**Macaca mulatta PYGL Alpha-1,4 glucan phosphorylase**

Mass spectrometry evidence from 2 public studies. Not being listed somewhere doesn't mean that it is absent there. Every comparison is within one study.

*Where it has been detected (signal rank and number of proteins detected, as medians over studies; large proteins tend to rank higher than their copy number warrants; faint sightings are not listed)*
  stomach; rank 500 of 6600 (1 study)
  lung; rank 550 of 6200 (1 study)
  uterus; rank 660 of 4800 (1 study)
  spleen; rank 960 of 6400 (1 study)
  kidney; rank 1200 of 5900 (1 study)
  pancreas; rank 1200 of 5300 (1 study)
  skin of back; rank 1600 of 5300 (1 study)
  femoral vein; rank 1300 of 3300 (1 study)
  cecum; rank 1800 of 6500 (1 study)
  carotid artery; rank 1500 of 4500 (1 study)
  ileocecum; rank 1700 of 5300 (1 study)
  ovary; rank 1600 of 4400 (1 study)
  aortic arch; rank 1900 of 4800 (1 study)
  thyroid gland; rank 2200 of 5000 (1 study)
  supramarginal gyrus; rank 2500 of 6200 (1 study)
  heart; rank 2000 of 3300 (1 study)
  hypothalamus; rank 2800 of 6100 (1 study)
  facial skin; rank 2200 of 3400 (1 study)
  fallopian tube; rank 3200 of 6400 (1 study)
  thymus; rank 3300 of 6800 (1 study)
  duodenum; rank 3300 of 5900 (1 study)
  hippocampus; rank 3400 of 5800 (1 study)
  adrenal gland; rank 4200 of 7100 (1 study)
  pituitary gland; rank 4600 of 7200 (1 study)

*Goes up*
  albumin-depleted amniotic fluid from pregnant rhesus macaques; gestation day 110 vs day 85: 1.5-fold (n=7)

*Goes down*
  albumin-depleted amniotic fluid from pregnant rhesus macaques; gestation day 135 vs day 110: 1.5-fold (n=7)